# I79_002875 Cytoskeleton-associated protein 5 in Cricetulus griseus

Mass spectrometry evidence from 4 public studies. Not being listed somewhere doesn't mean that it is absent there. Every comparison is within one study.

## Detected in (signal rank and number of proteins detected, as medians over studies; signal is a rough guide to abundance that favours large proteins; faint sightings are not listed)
* CHO-K1GS cells	#600 of 4700 (1 study)
* CHO-K1 cells	#780 of 4400 (3 studies, 720 to 1800)

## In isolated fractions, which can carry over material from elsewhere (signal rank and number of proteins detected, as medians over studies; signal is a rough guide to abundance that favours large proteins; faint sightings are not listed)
* CHO cells, subcellular fractions pooled	#1000 of 4600 (1 study)